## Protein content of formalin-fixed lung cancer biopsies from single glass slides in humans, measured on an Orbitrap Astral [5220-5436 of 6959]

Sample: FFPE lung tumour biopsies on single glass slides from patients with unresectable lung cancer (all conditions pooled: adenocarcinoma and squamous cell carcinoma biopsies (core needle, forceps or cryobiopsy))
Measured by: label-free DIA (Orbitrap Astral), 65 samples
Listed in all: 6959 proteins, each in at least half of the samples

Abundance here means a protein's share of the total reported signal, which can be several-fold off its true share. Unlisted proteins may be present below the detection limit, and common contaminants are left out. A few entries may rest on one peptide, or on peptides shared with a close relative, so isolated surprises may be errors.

{"rank": 5220, "gene": "ST14", "protein": "Suppressor of tumorigenicity 14 protein", "share (ppm)": 14, "seen_in": "56/65"}
{"rank": 5221, "gene": "RIOX1", "protein": "Ribosomal oxygenase 1", "share (ppm)": 14, "seen_in": "59/65"}
{"rank": 5222, "gene": "SETDB1", "protein": "Histone-lysine N-methyltransferase SETDB1", "share (ppm)": 14, "seen_in": "55/65"}
{"rank": 5223, "gene": "IGKV2-30", "protein": "Immunoglobulin kappa variable 2-30", "share (ppm)": 14, "seen_in": "48/65"}
{"rank": 5224, "gene": "SNX7", "protein": "Sorting nexin-7", "share (ppm)": 14, "seen_in": "60/65"}
{"rank": 5225, "gene": "MAK16", "protein": "Protein MAK16 homolog", "share (ppm)": 14, "seen_in": "60/65"}
{"rank": 5226, "gene": "SLFN11", "protein": "Schlafen family member 11", "share (ppm)": 14, "seen_in": "53/65"}
{"rank": 5227, "gene": "SPTBN2", "protein": "Spectrin beta chain, non-erythrocytic 2", "share (ppm)": 14, "seen_in": "64/65"}
{"rank": 5228, "gene": "COQ3", "protein": "Ubiquinone biosynthesis O-methyltransferase, mitochondrial", "share (ppm)": 14, "seen_in": "49/65"}
{"rank": 5229, "gene": "ZNFX1", "protein": "NFX1-type zinc finger-containing protein 1", "share (ppm)": 14, "seen_in": "53/65"}
{"rank": 5230, "gene": "RABGAP1L", "protein": "RAB GTPase activating protein 1 like", "share (ppm)": 14, "seen_in": "52/65"}
{"rank": 5231, "gene": "PRPF39", "protein": "Pre-mRNA-processing factor 39", "share (ppm)": 14, "seen_in": "63/65"}
{"rank": 5232, "gene": "MRPL55", "protein": "Large ribosomal subunit protein mL55", "share (ppm)": 14, "seen_in": "59/65"}
{"rank": 5233, "gene": "POGK", "protein": "Pogo transposable element with KRAB domain", "share (ppm)": 14, "seen_in": "61/65"}
{"rank": 5234, "gene": "GSTA4", "protein": "Glutathione S-transferase A4", "share (ppm)": 14, "seen_in": "45/65"}
{"rank": 5235, "gene": "GPR107", "protein": "Protein GPR107", "share (ppm)": 14, "seen_in": "50/65"}
{"rank": 5236, "gene": "LRRC8A", "protein": "Volume-regulated anion channel subunit LRRC8A", "share (ppm)": 14, "seen_in": "61/65"}
{"rank": 5237, "gene": "DOCK10", "protein": "Dedicator of cytokinesis protein 10", "share (ppm)": 14, "seen_in": "59/65"}
{"rank": 5238, "gene": "DOP1B", "protein": "Protein DOP1B", "share (ppm)": 14, "seen_in": "61/65"}
{"rank": 5239, "gene": "ITPK1", "protein": "Inositol-tetrakisphosphate 1-kinase", "share (ppm)": 14, "seen_in": "49/65"}
{"rank": 5240, "gene": "RABGEF1", "protein": "Rab5 GDP/GTP exchange factor", "share (ppm)": 14, "seen_in": "59/65"}
{"rank": 5241, "gene": "CAMK1D", "protein": "Calcium/calmodulin-dependent protein kinase type 1D", "share (ppm)": 14, "seen_in": "58/65"}
{"rank": 5242, "gene": "NCBP2AS2", "protein": "Protein NCBP2AS2", "share (ppm)": 14, "seen_in": "38/65"}
{"rank": 5243, "gene": "NR2C2", "protein": "Nuclear receptor subfamily 2 group C member 2", "share (ppm)": 14, "seen_in": "59/65"}
{"rank": 5244, "gene": "ZNF787", "protein": "Zinc finger protein 787", "share (ppm)": 14, "seen_in": "47/65"}
{"rank": 5245, "gene": "NDUFAF7", "protein": "Protein arginine methyltransferase NDUFAF7, mitochondrial", "share (ppm)": 14, "seen_in": "57/65"}
{"rank": 5246, "gene": "NUDT9", "protein": "ADP-ribose pyrophosphatase, mitochondrial", "share (ppm)": 14, "seen_in": "54/65"}
{"rank": 5247, "gene": "ANKLE2", "protein": "Ankyrin repeat and LEM domain-containing protein 2", "share (ppm)": 14, "seen_in": "62/65"}
{"rank": 5248, "gene": "IRF2BP1", "protein": "Interferon regulatory factor 2-binding protein 1", "share (ppm)": 14, "seen_in": "61/65"}
{"rank": 5249, "gene": "RBMX2", "protein": "RNA-binding motif protein, X-linked 2", "share (ppm)": 14, "seen_in": "51/65"}
{"rank": 5250, "gene": "ITGA7", "protein": "Integrin alpha-7", "share (ppm)": 14, "seen_in": "52/65"}
{"rank": 5251, "gene": "PDE5A", "protein": "cGMP-specific 3',5'-cyclic phosphodiesterase", "share (ppm)": 14, "seen_in": "63/65"}
{"rank": 5252, "gene": "URB1", "protein": "Nucleolar pre-ribosomal-associated protein 1", "share (ppm)": 14, "seen_in": "53/65"}
{"rank": 5253, "gene": "RCC1L", "protein": "RCC1-like G exchanging factor-like protein", "share (ppm)": 14, "seen_in": "56/65"}
{"rank": 5254, "gene": "ZC3H7B", "protein": "Zinc finger CCCH domain-containing protein 7B", "share (ppm)": 14, "seen_in": "60/65"}
{"rank": 5255, "gene": "PUS7", "protein": "Pseudouridylate synthase 7 homolog", "share (ppm)": 14, "seen_in": "61/65"}
{"rank": 5256, "gene": "TGFBRAP1", "protein": "Transforming growth factor-beta receptor-associated protein 1", "share (ppm)": 14, "seen_in": "61/65"}
{"rank": 5257, "gene": "SCAF1", "protein": "Splicing factor, arginine/serine-rich 19", "share (ppm)": 14, "seen_in": "58/65"}
{"rank": 5258, "gene": "VARS2", "protein": "Valine--tRNA ligase, mitochondrial", "share (ppm)": 14, "seen_in": "62/65"}
{"rank": 5259, "gene": "PEX3", "protein": "Peroxisomal biogenesis factor 3", "share (ppm)": 14, "seen_in": "54/65"}
{"rank": 5260, "gene": "KAT7", "protein": "Histone acetyltransferase KAT7", "share (ppm)": 14, "seen_in": "59/65"}
{"rank": 5261, "gene": "AVL9", "protein": "Late secretory pathway protein AVL9 homolog", "share (ppm)": 14, "seen_in": "59/65"}
{"rank": 5262, "gene": "LIMK2", "protein": "LIM domain kinase 2", "share (ppm)": 14, "seen_in": "54/65"}
{"rank": 5263, "gene": "TUBB4A", "protein": "Tubulin beta-4A chain", "share (ppm)": 14, "seen_in": "35/65"}
{"rank": 5264, "gene": "DNAH11", "protein": "Dynein axonemal heavy chain 11", "share (ppm)": 14, "seen_in": "56/65"}
{"rank": 5265, "gene": "TRAPPC8", "protein": "Trafficking protein particle complex subunit 8", "share (ppm)": 14, "seen_in": "60/65"}
{"rank": 5266, "gene": "LOXL2", "protein": "Lysyl oxidase homolog 2", "share (ppm)": 14, "seen_in": "43/65"}
{"rank": 5267, "gene": "SH3PXD2A", "protein": "SH3 and PX domain-containing protein 2A", "share (ppm)": 14, "seen_in": "59/65"}
{"rank": 5268, "gene": "TRIM33", "protein": "E3 ubiquitin-protein ligase TRIM33", "share (ppm)": 14, "seen_in": "60/65"}
{"rank": 5269, "gene": "NUBP2", "protein": "Cytosolic Fe-S cluster assembly factor NUBP2", "share (ppm)": 14, "seen_in": "59/65"}
{"rank": 5270, "gene": "CARD16", "protein": "Caspase recruitment domain-containing protein 16", "share (ppm)": 14, "seen_in": "44/65"}
{"rank": 5271, "gene": "NR2F2", "protein": "COUP transcription factor 2", "share (ppm)": 14, "seen_in": "51/65"}
{"rank": 5272, "gene": "LRIG1", "protein": "Leucine-rich repeats and immunoglobulin-like domains protein 1", "share (ppm)": 14, "seen_in": "37/65"}
{"rank": 5273, "gene": "CAMK2G", "protein": "Calcium/calmodulin-dependent protein kinase type II subunit gamma", "share (ppm)": 14, "seen_in": "63/65"}
{"rank": 5274, "gene": "NAA20", "protein": "N-alpha-acetyltransferase 20", "share (ppm)": 14, "seen_in": "56/65"}
{"rank": 5275, "gene": "GAS7", "protein": "Growth arrest-specific protein 7", "share (ppm)": 14, "seen_in": "52/65"}
{"rank": 5276, "gene": "TDP2", "protein": "Tyrosyl-DNA phosphodiesterase 2", "share (ppm)": 14, "seen_in": "57/65"}
{"rank": 5277, "gene": "INPP5K", "protein": "Inositol polyphosphate 5-phosphatase K", "share (ppm)": 14, "seen_in": "57/65"}
{"rank": 5278, "gene": "SNX33", "protein": "Sorting nexin-33", "share (ppm)": 14, "seen_in": "56/65"}
{"rank": 5279, "gene": "TTC9C", "protein": "Tetratricopeptide repeat protein 9C", "share (ppm)": 14, "seen_in": "47/65"}
{"rank": 5280, "gene": "REEP4", "protein": "Receptor expression-enhancing protein 4", "share (ppm)": 14, "seen_in": "56/65"}
{"rank": 5281, "gene": "NEDD1", "protein": "Protein NEDD1", "share (ppm)": 14, "seen_in": "52/65"}
{"rank": 5282, "gene": "DOHH", "protein": "Deoxyhypusine hydroxylase", "share (ppm)": 14, "seen_in": "55/65"}
{"rank": 5283, "gene": "USP4", "protein": "Ubiquitin carboxyl-terminal hydrolase 4", "share (ppm)": 14, "seen_in": "61/65"}
{"rank": 5284, "gene": "MKRN2", "protein": "E3 ubiquitin-protein ligase makorin-2", "share (ppm)": 14, "seen_in": "58/65"}
{"rank": 5285, "gene": "TMEM41A", "protein": "Transmembrane protein 41A", "share (ppm)": 14, "seen_in": "48/65"}
{"rank": 5286, "gene": "CHL1", "protein": "Neural cell adhesion molecule L1-like protein", "share (ppm)": 14, "seen_in": "38/65"}
{"rank": 5287, "gene": "CFHR2", "protein": "Complement factor H-related protein 2", "share (ppm)": 14, "seen_in": "46/65"}
{"rank": 5288, "gene": "ORC2", "protein": "Origin recognition complex subunit 2", "share (ppm)": 14, "seen_in": "54/65"}
{"rank": 5289, "gene": "CIC", "protein": "Protein capicua homolog", "share (ppm)": 14, "seen_in": "61/65"}
{"rank": 5290, "gene": "EOGT", "protein": "EGF domain-specific O-linked N-acetylglucosamine transferase", "share (ppm)": 14, "seen_in": "61/65"}
{"rank": 5291, "gene": "S100B", "protein": "Protein S100-B", "share (ppm)": 14, "seen_in": "42/65"}
{"rank": 5292, "gene": "FARS2", "protein": "Phenylalanine--tRNA ligase, mitochondrial", "share (ppm)": 14, "seen_in": "59/65"}
{"rank": 5293, "gene": "METTL14", "protein": "N(6)-adenosine-methyltransferase non-catalytic subunit METTL14", "share (ppm)": 14, "seen_in": "60/65"}
{"rank": 5294, "gene": "NUDT16", "protein": "U8 snoRNA-decapping enzyme", "share (ppm)": 14, "seen_in": "62/65"}
{"rank": 5295, "gene": "UBE2G1", "protein": "Ubiquitin-conjugating enzyme E2 G1", "share (ppm)": 14, "seen_in": "60/65"}
{"rank": 5296, "gene": "FKBP14", "protein": "Peptidyl-prolyl cis-trans isomerase FKBP14", "share (ppm)": 14, "seen_in": "48/65"}
{"rank": 5297, "gene": "PRKCI", "protein": "Protein kinase C iota type", "share (ppm)": 13, "seen_in": "58/65"}
{"rank": 5298, "gene": "TEX10", "protein": "Testis-expressed protein 10", "share (ppm)": 13, "seen_in": "56/65"}
{"rank": 5299, "gene": "PTPMT1", "protein": "Phosphatidylglycerophosphatase and protein-tyrosine phosphatase 1", "share (ppm)": 13, "seen_in": "52/65"}
{"rank": 5300, "gene": "ANKMY2", "protein": "Ankyrin repeat and MYND domain-containing protein 2", "share (ppm)": 13, "seen_in": "59/65"}
{"rank": 5301, "gene": "RNF170", "protein": "E3 ubiquitin-protein ligase RNF170", "share (ppm)": 13, "seen_in": "60/65"}
{"rank": 5302, "gene": "C18orf32", "protein": "UPF0729 protein C18orf32", "share (ppm)": 13, "seen_in": "48/65"}
{"rank": 5303, "gene": "C6orf132", "protein": "Uncharacterized protein C6orf132", "share (ppm)": 13, "seen_in": "58/65"}
{"rank": 5304, "gene": "WASH6P", "protein": "WAS protein family homolog 6", "share (ppm)": 13, "seen_in": "53/65"}
{"rank": 5305, "gene": "STEAP4", "protein": "Metalloreductase STEAP4", "share (ppm)": 13, "seen_in": "59/65"}
{"rank": 5306, "gene": "AOX1", "protein": "Aldehyde oxidase", "share (ppm)": 13, "seen_in": "43/65"}
{"rank": 5307, "gene": "ESS2", "protein": "Splicing factor ESS-2 homolog", "share (ppm)": 13, "seen_in": "53/65"}
{"rank": 5308, "gene": "CCNT2", "protein": "Cyclin-T2", "share (ppm)": 13, "seen_in": "50/65"}
{"rank": 5309, "gene": "RUNX1", "protein": "Runt-related transcription factor 1", "share (ppm)": 13, "seen_in": "55/65"}
{"rank": 5310, "gene": "LAMA2", "protein": "Laminin subunit alpha-2", "share (ppm)": 13, "seen_in": "56/65"}
{"rank": 5311, "gene": "NOTCH3", "protein": "Neurogenic locus notch homolog protein 3", "share (ppm)": 13, "seen_in": "45/65"}
{"rank": 5312, "gene": "OCLN", "protein": "Occludin", "share (ppm)": 13, "seen_in": "53/65"}
{"rank": 5313, "gene": "HDAC2", "protein": "Histone deacetylase 2", "share (ppm)": 13, "seen_in": "56/65"}
{"rank": 5314, "gene": "XIRP2", "protein": "Xin actin-binding repeat-containing protein 2", "share (ppm)": 13, "seen_in": "42/65"}
{"rank": 5315, "gene": "CCNH", "protein": "Cyclin-H", "share (ppm)": 13, "seen_in": "38/65"}
{"rank": 5316, "gene": "KEAP1", "protein": "Kelch-like ECH-associated protein 1", "share (ppm)": 13, "seen_in": "53/65"}
{"rank": 5317, "gene": "DHRS9", "protein": "Dehydrogenase/reductase SDR family member 9", "share (ppm)": 13, "seen_in": "44/65"}
{"rank": 5318, "gene": "TMF1", "protein": "TATA element modulatory factor", "share (ppm)": 13, "seen_in": "61/65"}
{"rank": 5319, "gene": "FAM3B", "protein": "Protein FAM3B", "share (ppm)": 13, "seen_in": "34/65"}
{"rank": 5320, "gene": "RRAS2", "protein": "Ras-related protein R-Ras2", "share (ppm)": 13, "seen_in": "62/65"}
{"rank": 5321, "gene": "MPDU1", "protein": "Mannose-P-dolichol utilization defect 1 protein", "share (ppm)": 13, "seen_in": "61/65"}
{"rank": 5322, "gene": "TASOR", "protein": "Protein TASOR", "share (ppm)": 13, "seen_in": "57/65"}
{"rank": 5323, "gene": "IGLV3-9", "protein": "Immunoglobulin lambda variable 3-9", "share (ppm)": 13, "seen_in": "52/65"}
{"rank": 5324, "gene": "TMEM126B", "protein": "Complex I assembly factor TMEM126B, mitochondrial", "share (ppm)": 13, "seen_in": "39/65"}
{"rank": 5325, "gene": "ARMC6", "protein": "Armadillo repeat-containing protein 6", "share (ppm)": 13, "seen_in": "50/65"}
{"rank": 5326, "gene": "TBC1D24", "protein": "TBC1 domain family member 24", "share (ppm)": 13, "seen_in": "38/65"}
{"rank": 5327, "gene": "CPQ", "protein": "Carboxypeptidase Q", "share (ppm)": 13, "seen_in": "59/65"}
{"rank": 5328, "gene": "RGCC", "protein": "Regulator of cell cycle RGCC", "share (ppm)": 13, "seen_in": "61/65"}
{"rank": 5329, "gene": "CCDC91", "protein": "Coiled-coil domain-containing protein 91", "share (ppm)": 13, "seen_in": "58/65"}
{"rank": 5330, "gene": "GSPT2", "protein": "Eukaryotic peptide chain release factor GTP-binding subunit ERF3B", "share (ppm)": 13, "seen_in": "44/65"}
{"rank": 5331, "gene": "SYNRG", "protein": "Synergin gamma", "share (ppm)": 13, "seen_in": "61/65"}
{"rank": 5332, "gene": "SRGAP2", "protein": "SLIT-ROBO Rho GTPase-activating protein 2", "share (ppm)": 13, "seen_in": "48/65"}
{"rank": 5333, "gene": "IMP3", "protein": "U3 small nucleolar ribonucleoprotein protein IMP3", "share (ppm)": 13, "seen_in": "59/65"}
{"rank": 5334, "gene": "ELMO3", "protein": "Engulfment and cell motility protein 3", "share (ppm)": 13, "seen_in": "52/65"}
{"rank": 5335, "gene": "MIDEAS", "protein": "Mitotic deacetylase-associated SANT domain protein", "share (ppm)": 13, "seen_in": "57/65"}
{"rank": 5336, "gene": "PRG4", "protein": "Proteoglycan 4", "share (ppm)": 13, "seen_in": "45/65"}
{"rank": 5337, "gene": "AVEN", "protein": "Cell death regulator Aven", "share (ppm)": 13, "seen_in": "54/65"}
{"rank": 5338, "gene": "METTL13", "protein": "eEF1A lysine and N-terminal methyltransferase", "share (ppm)": 13, "seen_in": "60/65"}
{"rank": 5339, "gene": "BORCS5", "protein": "BLOC-1-related complex subunit 5", "share (ppm)": 13, "seen_in": "62/65"}
{"rank": 5340, "gene": "ABCC4", "protein": "ATP-binding cassette sub-family C member 4", "share (ppm)": 13, "seen_in": "60/65"}
{"rank": 5341, "gene": "RPS6KB1", "protein": "Ribosomal protein S6 kinase beta-1", "share (ppm)": 13, "seen_in": "49/65"}
{"rank": 5342, "gene": "PPP1R14A", "protein": "Protein phosphatase 1 regulatory subunit 14A", "share (ppm)": 13, "seen_in": "55/65"}
{"rank": 5343, "gene": "SLC35E1", "protein": "Solute carrier family 35 member E1", "share (ppm)": 13, "seen_in": "53/65"}
{"rank": 5344, "gene": "DIMT1", "protein": "Dimethyladenosine transferase", "share (ppm)": 13, "seen_in": "61/65"}
{"rank": 5345, "gene": "LRRC8E", "protein": "Volume-regulated anion channel subunit LRRC8E", "share (ppm)": 13, "seen_in": "35/65"}
{"rank": 5346, "gene": "COMMD4", "protein": "COMM domain-containing protein 4", "share (ppm)": 13, "seen_in": "60/65"}
{"rank": 5347, "gene": "NTHL1", "protein": "Endonuclease III-like protein 1", "share (ppm)": 13, "seen_in": "55/65"}
{"rank": 5348, "gene": "SELENON", "protein": "Selenoprotein N", "share (ppm)": 13, "seen_in": "54/65"}
{"rank": 5349, "gene": "GNE", "protein": "Bifunctional UDP-N-acetylglucosamine 2-epimerase/N-acetylmannosamine kinase", "share (ppm)": 13, "seen_in": "59/65"}
{"rank": 5350, "gene": "PTPRS", "protein": "Receptor-type tyrosine-protein phosphatase S", "share (ppm)": 13, "seen_in": "56/65"}
{"rank": 5351, "gene": "DDR1", "protein": "Epithelial discoidin domain-containing receptor 1", "share (ppm)": 13, "seen_in": "47/65"}
{"rank": 5352, "gene": "SEPSECS", "protein": "O-phosphoseryl-tRNA(Sec) selenium transferase", "share (ppm)": 13, "seen_in": "54/65"}
{"rank": 5353, "gene": "SLC12A4", "protein": "Solute carrier family 12 member 4", "share (ppm)": 13, "seen_in": "55/65"}
{"rank": 5354, "gene": "HMCN1", "protein": "Hemicentin-1", "share (ppm)": 13, "seen_in": "56/65"}
{"rank": 5355, "gene": "MGME1", "protein": "Mitochondrial genome maintenance exonuclease 1", "share (ppm)": 13, "seen_in": "52/65"}
{"rank": 5356, "gene": "SYNJ1", "protein": "Synaptojanin-1", "share (ppm)": 13, "seen_in": "54/65"}
{"rank": 5357, "gene": "MTMR2", "protein": "Phosphatidylinositol-3,5-bisphosphate 3-phosphatase MTMR2", "share (ppm)": 13, "seen_in": "60/65"}
{"rank": 5358, "gene": "VCPIP1", "protein": "Deubiquitinating protein VCPIP1", "share (ppm)": 13, "seen_in": "62/65"}
{"rank": 5359, "gene": "SFSWAP", "protein": "Splicing factor, suppressor of white-apricot homolog", "share (ppm)": 13, "seen_in": "59/65"}
{"rank": 5360, "gene": "CPNE2", "protein": "Copine-2", "share (ppm)": 13, "seen_in": "59/65"}
{"rank": 5361, "gene": "NME6", "protein": "Nucleoside diphosphate kinase 6", "share (ppm)": 13, "seen_in": "56/65"}
{"rank": 5362, "gene": "GNPAT", "protein": "Dihydroxyacetone phosphate acyltransferase", "share (ppm)": 13, "seen_in": "56/65"}
{"rank": 5363, "gene": "FCF1", "protein": "rRNA-processing protein FCF1 homolog", "share (ppm)": 13, "seen_in": "42/65"}
{"rank": 5364, "gene": "ACSS3", "protein": "Acyl-CoA synthetase short-chain family member 3, mitochondrial", "share (ppm)": 13, "seen_in": "55/65"}
{"rank": 5365, "gene": "MSR1", "protein": "Macrophage scavenger receptor types I and II", "share (ppm)": 13, "seen_in": "49/65"}
{"rank": 5366, "gene": "TRIM24", "protein": "Transcription intermediary factor 1-alpha", "share (ppm)": 13, "seen_in": "50/65"}
{"rank": 5367, "gene": "MLH1", "protein": "DNA mismatch repair protein Mlh1", "share (ppm)": 13, "seen_in": "46/65"}
{"rank": 5368, "gene": "CHRAC1", "protein": "Chromatin accessibility complex protein 1", "share (ppm)": 13, "seen_in": "57/65"}
{"rank": 5369, "gene": "TMEM238", "protein": "Transmembrane protein 238", "share (ppm)": 13, "seen_in": "47/65"}
{"rank": 5370, "gene": "RRAGA", "protein": "Ras-related GTP-binding protein A", "share (ppm)": 13, "seen_in": "40/65"}
{"rank": 5371, "gene": "INTS11", "protein": "Integrator complex subunit 11", "share (ppm)": 13, "seen_in": "37/65"}
{"rank": 5372, "gene": "BUD13", "protein": "BUD13 homolog", "share (ppm)": 13, "seen_in": "57/65"}
{"rank": 5373, "gene": "DHX8", "protein": "ATP-dependent RNA helicase DHX8", "share (ppm)": 13, "seen_in": "56/65"}
{"rank": 5374, "gene": "COX17", "protein": "Cytochrome c oxidase copper chaperone", "share (ppm)": 13, "seen_in": "52/65"}
{"rank": 5375, "gene": "TRIM3", "protein": "Tripartite motif-containing protein 3", "share (ppm)": 13, "seen_in": "61/65"}
{"rank": 5376, "gene": "POLR3C", "protein": "DNA-directed RNA polymerase III subunit RPC3", "share (ppm)": 13, "seen_in": "54/65"}
{"rank": 5377, "gene": "CAMSAP3", "protein": "Calmodulin-regulated spectrin-associated protein 3", "share (ppm)": 13, "seen_in": "59/65"}
{"rank": 5378, "gene": "PRDM10", "protein": "PR domain zinc finger protein 10", "share (ppm)": 13, "seen_in": "56/65"}
{"rank": 5379, "gene": "CDKAL1", "protein": "Threonylcarbamoyladenosine tRNA methylthiotransferase", "share (ppm)": 13, "seen_in": "59/65"}
{"rank": 5380, "gene": "PPFIA1", "protein": "Liprin-alpha-1", "share (ppm)": 13, "seen_in": "62/65"}
{"rank": 5381, "gene": "F9", "protein": "Coagulation factor IX", "share (ppm)": 13, "seen_in": "58/65"}
{"rank": 5382, "gene": "OTUD7B", "protein": "OTU domain-containing protein 7B", "share (ppm)": 13, "seen_in": "49/65"}
{"rank": 5383, "gene": "OVCA2", "protein": "Esterase OVCA2", "share (ppm)": 13, "seen_in": "53/65"}
{"rank": 5384, "gene": "CNOT11", "protein": "CCR4-NOT transcription complex subunit 11", "share (ppm)": 13, "seen_in": "56/65"}
{"rank": 5385, "gene": "TMEM201", "protein": "Transmembrane protein 201", "share (ppm)": 13, "seen_in": "61/65"}
{"rank": 5386, "gene": "IRAG1", "protein": "Inositol 1,4,5-triphosphate receptor associated 1", "share (ppm)": 13, "seen_in": "54/65"}
{"rank": 5387, "gene": "SRP19", "protein": "Signal recognition particle 19 kDa protein", "share (ppm)": 13, "seen_in": "60/65"}
{"rank": 5388, "gene": "ANAPC2", "protein": "Anaphase-promoting complex subunit 2", "share (ppm)": 13, "seen_in": "56/65"}
{"rank": 5389, "gene": "CCN2", "protein": "CCN family member 2", "share (ppm)": 13, "seen_in": "48/65"}
{"rank": 5390, "gene": "NLE1", "protein": "Notchless protein homolog 1", "share (ppm)": 13, "seen_in": "54/65"}
{"rank": 5391, "gene": "ANKZF1", "protein": "tRNA endonuclease ANKZF1", "share (ppm)": 13, "seen_in": "60/65"}
{"rank": 5392, "gene": "CTU2", "protein": "Cytoplasmic tRNA 2-thiolation protein 2", "share (ppm)": 13, "seen_in": "54/65"}
{"rank": 5393, "gene": "HSF1", "protein": "Heat shock factor protein 1", "share (ppm)": 13, "seen_in": "53/65"}
{"rank": 5394, "gene": "MGAT5", "protein": "Alpha-1,6-mannosylglycoprotein 6-beta-N-acetylglucosaminyltransferase A", "share (ppm)": 13, "seen_in": "52/65"}
{"rank": 5395, "gene": "INTS7", "protein": "Integrator complex subunit 7", "share (ppm)": 13, "seen_in": "55/65"}
{"rank": 5396, "gene": "DNTTIP2", "protein": "Deoxynucleotidyltransferase terminal-interacting protein 2", "share (ppm)": 13, "seen_in": "58/65"}
{"rank": 5397, "gene": "CASP10", "protein": "Caspase-10", "share (ppm)": 13, "seen_in": "60/65"}
{"rank": 5398, "gene": "DDX49", "protein": "Probable ATP-dependent RNA helicase DDX49", "share (ppm)": 13, "seen_in": "46/65"}
{"rank": 5399, "gene": "FCHSD1", "protein": "F-BAR and double SH3 domains protein 1", "share (ppm)": 13, "seen_in": "50/65"}
{"rank": 5400, "gene": "ANKS1A", "protein": "Ankyrin repeat and SAM domain-containing protein 1A", "share (ppm)": 13, "seen_in": "62/65"}
{"rank": 5401, "gene": "TBC1D8B", "protein": "TBC1 domain family member 8B", "share (ppm)": 13, "seen_in": "58/65"}
{"rank": 5402, "gene": "FAM120C", "protein": "Constitutive coactivator of PPAR-gamma-like protein 2", "share (ppm)": 13, "seen_in": "58/65"}
{"rank": 5403, "gene": "SGF29", "protein": "SAGA-associated factor 29", "share (ppm)": 13, "seen_in": "49/65"}
{"rank": 5404, "gene": "ENOSF1", "protein": "Mitochondrial enolase superfamily member 1", "share (ppm)": 13, "seen_in": "48/65"}
{"rank": 5405, "gene": "ENPEP", "protein": "Glutamyl aminopeptidase", "share (ppm)": 13, "seen_in": "58/65"}
{"rank": 5406, "gene": "SDAD1", "protein": "Protein SDA1 homolog", "share (ppm)": 13, "seen_in": "57/65"}
{"rank": 5407, "gene": "ORC4", "protein": "Origin recognition complex subunit 4", "share (ppm)": 13, "seen_in": "54/65"}
{"rank": 5408, "gene": "WDR46", "protein": "WD repeat-containing protein 46", "share (ppm)": 13, "seen_in": "59/65"}
{"rank": 5409, "gene": "EMC3", "protein": "ER membrane protein complex subunit 3", "share (ppm)": 13, "seen_in": "63/65"}
{"rank": 5410, "gene": "IFT74", "protein": "Intraflagellar transport protein 74 homolog", "share (ppm)": 13, "seen_in": "56/65"}
{"rank": 5411, "gene": "UTP15", "protein": "U3 small nucleolar RNA-associated protein 15 homolog", "share (ppm)": 13, "seen_in": "61/65"}
{"rank": 5412, "gene": "HOOK2", "protein": "Protein Hook homolog 2", "share (ppm)": 13, "seen_in": "53/65"}
{"rank": 5413, "gene": "C19orf47", "protein": "Uncharacterized protein C19orf47", "share (ppm)": 13, "seen_in": "47/65"}
{"rank": 5414, "gene": "MSTO1", "protein": "Protein misato homolog 1", "share (ppm)": 13, "seen_in": "58/65"}
{"rank": 5415, "gene": "FRG1", "protein": "Protein FRG1", "share (ppm)": 13, "seen_in": "55/65"}
{"rank": 5416, "gene": "MED14", "protein": "Mediator of RNA polymerase II transcription subunit 14", "share (ppm)": 13, "seen_in": "58/65"}
{"rank": 5417, "gene": "CLDND1", "protein": "Claudin domain-containing protein 1", "share (ppm)": 13, "seen_in": "50/65"}
{"rank": 5418, "gene": "STX18", "protein": "Syntaxin-18", "share (ppm)": 13, "seen_in": "62/65"}
{"rank": 5419, "gene": "PRUNE1", "protein": "Exopolyphosphatase PRUNE1", "share (ppm)": 13, "seen_in": "62/65"}
{"rank": 5420, "gene": "ZNF346", "protein": "Zinc finger protein 346", "share (ppm)": 13, "seen_in": "44/65"}
{"rank": 5421, "gene": "JMJD6", "protein": "Bifunctional arginine demethylase and lysyl-hydroxylase JMJD6", "share (ppm)": 13, "seen_in": "56/65"}
{"rank": 5422, "gene": "NAA35", "protein": "N-alpha-acetyltransferase 35, NatC auxiliary subunit", "share (ppm)": 13, "seen_in": "51/65"}
{"rank": 5423, "gene": "SERINC1", "protein": "Serine incorporator 1", "share (ppm)": 13, "seen_in": "59/65"}
{"rank": 5424, "gene": "MMP28", "protein": "Matrix metalloproteinase-28", "share (ppm)": 13, "seen_in": "42/65"}
{"rank": 5425, "gene": "GUCY1A1", "protein": "Guanylate cyclase soluble subunit alpha-1", "share (ppm)": 13, "seen_in": "57/65"}
{"rank": 5426, "gene": "NRBF2", "protein": "Nuclear receptor-binding factor 2", "share (ppm)": 13, "seen_in": "50/65"}
{"rank": 5427, "gene": "MAP1A", "protein": "Microtubule-associated protein 1A", "share (ppm)": 13, "seen_in": "62/65"}
{"rank": 5428, "gene": "EP300", "protein": "Histone acetyltransferase p300", "share (ppm)": 13, "seen_in": "54/65"}
{"rank": 5429, "gene": "AGPAT5", "protein": "1-acyl-sn-glycerol-3-phosphate acyltransferase epsilon", "share (ppm)": 13, "seen_in": "56/65"}
{"rank": 5430, "gene": "PIK3AP1", "protein": "Phosphoinositide 3-kinase adapter protein 1", "share (ppm)": 13, "seen_in": "53/65"}
{"rank": 5431, "gene": "MYADM", "protein": "Myeloid-associated differentiation marker", "share (ppm)": 13, "seen_in": "53/65"}
{"rank": 5432, "gene": "CCDC51", "protein": "Mitochondrial potassium channel", "share (ppm)": 13, "seen_in": "58/65"}
{"rank": 5433, "gene": "MMAA", "protein": "Methylmalonic aciduria type A protein, mitochondrial", "share (ppm)": 13, "seen_in": "60/65"}
{"rank": 5434, "gene": "C12orf57", "protein": "Protein C10", "share (ppm)": 13, "seen_in": "57/65"}
{"rank": 5435, "gene": "ZCCHC9", "protein": "Zinc finger CCHC domain-containing protein 9", "share (ppm)": 13, "seen_in": "46/65"}
{"rank": 5436, "gene": "CROT", "protein": "Peroxisomal carnitine O-octanoyltransferase", "share (ppm)": 13, "seen_in": "59/65"}